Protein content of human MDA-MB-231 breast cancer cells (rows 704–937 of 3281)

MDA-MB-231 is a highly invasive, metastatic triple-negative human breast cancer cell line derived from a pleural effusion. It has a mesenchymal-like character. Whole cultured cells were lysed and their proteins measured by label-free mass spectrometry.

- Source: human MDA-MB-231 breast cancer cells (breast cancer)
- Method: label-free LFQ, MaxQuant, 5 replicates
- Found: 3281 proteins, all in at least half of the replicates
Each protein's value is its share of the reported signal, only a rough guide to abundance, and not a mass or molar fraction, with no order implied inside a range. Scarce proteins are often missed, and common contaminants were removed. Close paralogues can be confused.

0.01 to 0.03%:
- A0A384MDZ8 (Alpha-aminoadipic semialdehyde dehydrogenase)
- ABCE1
- ABCF1
- ABHD14B
- ACADVL
- ACOT9
- ADI1
- ADSL
- AIMP1
- AK2
- AK4
- ALDH18A1
- ALDH9A1
- ALDOC
- ANXA7
- AP1M1
- AP2A1
- AP2M1
- ARHGDIB
- ATIC
- ATP5PB
- ATP5PD
- B2RCM3 (Calpain-2 catalytic subunit)
- B4DE59 (cDNA FLJ60424, highly similar to Junction plakoglobin)
- BAG2
- BCL10
- BLVRA
- BLVRB
- BTF3L4
- BZW1
- CD81
- CD9
- CDV3
- CHCHD3
- CHD7
- CKS1B
- CNDP2
- COPG1
- COPZ1
- COX4I1
- COX6B1
- COX7A2
- CPNE3
- CUL7
- CUTA
- CYC1
- CZIB
- DBN1
- DBNL
- DCTN2
- DDAH2
- DDX1
- DDX17
- DDX21
- DHX16
- DNAJC9
- DNM2
- DPP3
- DST
- DTYMK
- DUT
- DYNC1I2
- DYNLRB1/DYNLRB2
- DYNLT3
- ECHS1
- EFTUD2
- EIF1
- EIF1AX/EIF1AY
- EIF5
- EIF5B
- ELOB
- EMC3
- ENOPH1
- ENSA
- EPS8L2
- ERLIN1
- ERO1A
- ERP44
- ETF1
- EWSR1
- F3
- FBL
- FH
- FUBP1
- FUBP3
- FXR1
- GFPT1
- GLOD4
- GLRX3
- GMPS
- GNG12
- GTF2I
- HARS1
- HDAC2
- HDLBP
- HEBP1
- HK1
- HK2
- HNRNPH2
- HNRNPUL1
- HNRNPUL2
- HSD17B10
- HSPH1
- IARS1
- IKBIP
- IPO5
- ITGA6
- ITPR3
- JPT2
- KPNA2
- LAP3
- LARS1
- LIMA1
- LIMCH1
- LRRFIP1
- MANF
- MAP2K2
- MAPK15
- MARCKSL1
- MARS1
- MBOAT7
- MCM3
- METAP2
- MPP1
- MT-CO2
- MTDH
- NAA10
- NAA15
- NANS
- NAP1L4
- NUDCD1
- NUDT21
- OTUB1
- P4HA1
- PABPC4
- PAFAH1B1
- PARP1
- PC
- PDAP1
- PDCD10
- PDHB
- PDLIM5
- PEPD
- PFDN1
- PIN1
- PPIF
- PPP1R14B
- PPP3CA
- PRKAR1A
- PRKDC
- PRNP
- PRPF8
- PSMB5
- PSMC1
- PSMC4
- PSMC5
- PSMD6
- PSMD8
- PSME2
- PTPN1
- PXN
- PYGL
- QARS1
- RANGAP1
- RAP1A
- RBM14
- RBM39
- RCC1
- RFC5
- RNMT
- RNPS1
- RPA1
- RPA2
- RPN2
- RPRD1B
- RTCB
- SAFB
- SAMHD1
- SARNP
- SBDS
- SCP2
- SEC23A
- SEPTIN10
- SF1
- SF3B3
- SFXN1
- SGTA
- SH3BGRL
- SH3GL1
- SLC25A24
- SLC25A4
- SLC7A5
- SLIRP
- SMAP
- SMS
- SNRNP70
- SNRPA1
- SORD
- SQSTM1
- SRM
- SRPRB
- SSRP1
- SUPT16H
- TAF15
- TAPBP
- TARDBP
- TBCC
- TCOF1
- TECR
- TFG
- THRAP3
- TMED2
- TMED7
- TMEM165
- TMEM33
- TNPO1
- TOP1
- TRA2B
- TUBA4A
- TXNL1
- UBA6
- UBE2I
- UCHL3
- UQCRB
- UQCRC1
- UQCRC2
- VBP1
- VPS26A
- VPS29
- VPS35
- WARS1
- YBX3
- ZNF185
- ZYX